UQCC4, Ubiquinol-cytochrome c reductase complex assembly factor 4 in Homo sapiens

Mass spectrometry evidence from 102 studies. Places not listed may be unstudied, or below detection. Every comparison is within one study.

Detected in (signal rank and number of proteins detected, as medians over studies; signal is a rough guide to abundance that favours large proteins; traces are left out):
cerebrospinal fluid: no. 570 of 1200 (2 studies, 130 to 1000)
CD4+ T cells: no. 2800 of 7700 (1 study)
leukemic stem/progenitor cells: no. 3200 of 7800 (1 study)
left ventricle: no. 2900 of 6200 (3 studies, 2400 to 3600)
AML cells: no. 3000 of 6600 (1 study)
mobilized peripheral blood CD34+ cells: no. 3500 of 8300 (1 study)
peripheral blood leukocytes: no. 2600 of 4100 (1 study)
LNCaP cells: no. 3300 of 6300 (1 study)
hepatocytes: no. 2900 of 4500 (1 study)
endothelial colony forming cells: no. 4000 of 8300 (1 study)
PSN1 cells: no. 4300 of 8900 (1 study)
SW1990 cells: no. 3800 of 7000 (1 study)
H460 cells: no. 3700 of 6500 (1 study)
MCF10A cells: no. 3700 of 6300 (1 study)
THP-1 macrophages: no. 3600 of 5500 (2 studies, 3500 to 3600)
A549 cells: no. 4200 of 7700 (2 studies, 3000 to 5400)
HT-1080 cells: no. 3400 of 5000 (1 study)
iPSC-derived cardiomyocytes: no. 4400 of 8500 (2 studies, 3700 to 5200)
induced pluripotent stem cells: no. 4300 of 7900 (3 studies, 4100 to 4800)
RPMI-8226 cells: no. 3900 of 6200 (2 studies, 3100 to 4700)
Flp-In T-REx 293 cells: no. 4500 of 8300 (1 study)
A549-ACE2 cells: no. 3700 of 5700 (1 study)
HCT116 cells: no. 4300 of 7400 (3 studies, 4200 to 4600)
interventricular septum: no. 3700 of 5400 (1 study)
peripheral blood AML blasts: no. 3700 of 5500 (1 study)
jejunal mucosa: no. 4000 of 6400 (1 study)
H1299 cells: no. 4400 of 7500 (2 studies, 3600 to 5200)
prostate cancer cells: no. 5000 of 9600 (1 study)
HEK293 cells: no. 4400 of 7500 (11 studies, middle half 4300 to 5000)
QBI-293 cells: no. 4300 of 7000 (1 study)
PANC-1 cells: no. 4900 of 8600 (1 study)
T47D cells: no. 4500 of 6900 (1 study)
myocardium: no. 4200 of 6000 (1 study)
peripheral blood mononuclear cells: no. 4400 of 6600 (1 study)
cultured cancer cells: no. 5000 of 8300 (1 study)
U-87 MG cells: no. 4800 of 7400 (1 study)
EBC-1 cells: no. 4700 of 7100 (1 study)
HEK293T cells: no. 4700 of 7200 (3 studies, 3900 to 5100)
T-REx-293 cells: no. 4700 of 7000 (2 studies, 3300 to 6200)
K562 cells: no. 5000 of 7600 (4 studies, 4200 to 5500)
HAP1 cells: no. 4800 of 7100 (1 study)
SW620 cells: no. 4900 of 7200 (1 study)
BT-549 cells: no. 4900 of 7000 (1 study)
22Rv1 cells: no. 5000 of 7300 (1 study)
MCF-7 cells: no. 5300 of 7900 (2 studies)
HepG2 cells: no. 5500 of 8200 (3 studies, 5300 to 5600)
MDA-MB-231 cells: no. 5800 of 9400 (1 study)
SK-MEL-28 cells: no. 7200 of 11000 (1 study)
LS180 cells: no. 7600 of 11000 (1 study)

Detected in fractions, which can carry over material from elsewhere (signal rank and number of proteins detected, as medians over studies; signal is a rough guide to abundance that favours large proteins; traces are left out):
HEK293 cells, mitochondria: no. 950 of 7000 (2 studies, 680 to 1200)
HCT116 cells, mitochondria: no. 670 of 2700 (1 study)

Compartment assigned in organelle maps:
mitochondrion: Flp-In 293 cells, MRC-5 cells, fibroblasts, HEK293 cells, SGBS adipocytes, THP-1 cells

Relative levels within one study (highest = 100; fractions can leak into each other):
BT-549 cells 100, SK-BR-3 cells 90, LCC2 cells 72, HCC1954 cells 63, down to HCC70 cells 51
HCC1419 cells 100, T47D cells 84, CAL-51 cells 62, MDA-MB-157 cells 59, down to HCC38 cells 44
fractions of MDA-MB-231 cells: motile vesicles 100, blebbisomes 93, large extracellular vesicles 23

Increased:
dBET6-resistant vs parental, in human A1847 ovarian cancer cells: 1.6-fold (n=4)
thalidomide-degrader-resistant vs parental, in human A1847 ovarian cancer cells: 1.8-fold (n=4)
cortical organoids (IDMA medium) vs undifferentiated iPSCs, in 10-week cortical organoids differentiated from human induced pluripotent stem cells vs human induced pluripotent stem cells (UCLiOO017-A-1 line): quantified only in IDMA organoid (n=3)
cortical organoids (BrainPhys medium) vs undifferentiated iPSCs, in 10-week cortical organoids differentiated from human induced pluripotent stem cells vs human induced pluripotent stem cells (UCLiOO017-A-1 line): quantified only in BrainPhys organoid (n=3)
covalent PIN1 inhibitor CL41 vs DMSO, in cultured human cells: 1.4-fold (n=2)
covalent PIN1 inhibitor CL71 vs DMSO, in cultured human cells: 1.3-fold (n=2)
hypoxia (1% O2, 1 week) vs normoxia (21% O2), in human HEK293 wild-type cells: 2.6-fold (n=3)
chronic heat stress 39 °C for 1 day vs 37 °C, wild type, in human HEK293T cells: 1.7-fold (n=3)
narciclasine (24 h) vs DMSO, in human HMC3 microglial cells: 1.8-fold (n=3)
Torin2 (24 h) vs DMSO, in human HMC3 microglial cells: 1.9-fold (n=3)
PHD2 and GSTP1 double knockout vs control, in human HT29 colorectal cancer cells: 1.7-fold (n=3)
replicative senescence vs proliferative, in human IMR90 lung fibroblasts: 1.5-fold (n=4)
chronic BRAF-inhibitor resistant vs parental, both DMSO-treated, in human K029A melanoma cells: 1.5-fold (n=3)
vvDD-IL2 vaccinia virus infection vs mock, in human PANC-1 pancreatic carcinoma cells: 1.3-fold (n=4)
500 nM brequinar (7 days) vs DMSO, in human PaTu-8902 pancreatic cancer cells: 1.4-fold (n=3)
5 uM brequinar (7 days) vs DMSO, in human PaTu-8902 pancreatic cancer cells: 1.5-fold (n=3)
diclofenac (6 h) vs untreated, in primary human hepatocytes in culture: 1.7-fold (n=3)
40 nM bis-HTE-dd-cGAMP for 18 h vs untreated, in human THP-1 monocytic cells: 1.6-fold (n=4)
PMA-differentiated M0 macrophages vs undifferentiated THP-1 monocytes, in PMA-differentiated human THP-1 macrophages vs human THP-1 cells: 1.9-fold (n=3)

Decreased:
TGS1 knockdown vs control shRNA, in human acute myeloid leukaemia cells: 1.8-fold (n=3)
LPS (24 h) vs untreated, in differentiated polarized monolayers of human ARPE-19 cells: 1.3-fold (n=3)
3D culture vs 2D culture, in human C3A hepatocellular carcinoma cells: 1.7-fold (n=3)
IMT1 (96 h) vs untreated, in cultured human cancer cells: 2.2-fold (n=5)
MFN2 knockout vs wild type, in human HEK293 cells: 1.9-fold (n=5)
COX6B1 knockout vs wild type, in human HEK293 cells: 2.5-fold (n=3)
ATP5F1B knockout vs wild type, in human HEK293 cells: 1.9-fold (n=3)
venetoclax-azacitidine resistant subline vs parental, in human HL-60 acute myeloid leukemia cells: 1.9-fold (n=4)
10 mM FAC with copper vs 10 mM FAC alone, in human Huh7 hepatoma cells: 1.7-fold (n=4)
sotorasib plus JWJ-01-306 vs sotorasib alone (5 days), in human pancreatic ductal adenocarcinoma cells: 1.8-fold (n=3)
JNJ-64619178 plus indisulam (96 h) vs DMSO, in human PSN1 pancreatic cancer cells: 2.4-fold (n=8)
10 µM TBBPS vs DMSO (4 days), in in vitro differentiated human SGBS adipocytes: 2.3-fold (n=4)
10 µM TCBPS vs DMSO (8 days), in in vitro differentiated human SGBS adipocytes: 2.4-fold (n=4)

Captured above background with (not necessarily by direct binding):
FAM134B BiCAP pull-down vs control vector pull-down, both with Torin 1, in anti-GFP BiCAP pull-downs from human HEK293T cells co-expressing V1 and V2 constructs: quantified only in FAM134B Torin (n=3)

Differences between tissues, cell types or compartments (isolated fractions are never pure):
membrane/organelle fraction vs cytosol, resting cells, in Homo sapiens CD4+ T cells: 10-fold higher (n=3)